## Caenorhabditis elegans cap-1 F-actin-capping protein subunit alpha

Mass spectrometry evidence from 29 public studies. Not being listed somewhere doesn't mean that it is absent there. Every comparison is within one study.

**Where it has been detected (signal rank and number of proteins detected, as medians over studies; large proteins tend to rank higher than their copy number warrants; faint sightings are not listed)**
whole body	no. 710 of 5100 (9 studies, middle half 670 to 870)
whole animal	no. 740 of 4700 (4 studies, 640 to 840)
whole organism	no. 670 of 3800 (7 studies, 420 to 1300)
L4 larva	no. 970 of 6000 (1 study)
dauer larva	no. 710 of 3100 (1 study)
embryo	no. 580 of 1900 (1 study)
young adult	no. 1000 of 5200 (2 studies, 790 to 1300)
gonad	no. 750 of 2500 (1 study)
intestine	no. 930 of 2100 (1 study)
larva	no. 1200 of 3300 (1 study)
whole worm	no. 850 of 1400 (1 study)
gravid adult	no. 1500 of 3400 (1 study)
adult worm	no. 1400 of 2100 (1 study)

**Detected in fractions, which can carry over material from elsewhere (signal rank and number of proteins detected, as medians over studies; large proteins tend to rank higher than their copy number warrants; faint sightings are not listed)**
whole-animal lysate, soluble fraction	no. 740 of 4000 (1 study)
whole animal, insoluble fraction	no. 1100 of 3900 (1 study)
L4 larva, mitochondria	no. 1500 of 5900 (1 study)

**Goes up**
adult day 5 vs adult day 1, in single whole adult Caenorhabditis elegans worms: 1.8x (n=11)
added Sip1 vs no added chaperone, in soluble fraction of lysate from non-synchronized hsp-17 deletion Caenorhabditis elegans heated at 37 °C: 1.8x (n=4)

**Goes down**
L3 larvae (exiting dauer) vs dauer larvae, in whole daf-2(e1370) mutant Caenorhabditis elegans larvae: 2.9x (n=3)